# Gal3st1 – Galactosylceramide sulfotransferase, Mus musculus

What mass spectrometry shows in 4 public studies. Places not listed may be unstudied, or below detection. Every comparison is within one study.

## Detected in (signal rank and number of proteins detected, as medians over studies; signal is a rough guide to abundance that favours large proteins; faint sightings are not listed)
  cortical GFP-negative cells	#1300 of 4700 (1 study)
  gastric epithelial cells	#1500 of 4400 (1 study)
  spermatocytes	#3700 of 7000 (1 study)
  stomach	#5200 of 7700 (1 study)

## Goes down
  sorted male germ cells from mouse testis; early pachytene vs zygotene spermatocytes: 3-fold (n=3)

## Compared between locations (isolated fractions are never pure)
  Mus musculus; GFP-positive interneurons vs GFP-negative cells, both sham: 5.3-fold lower (n=6)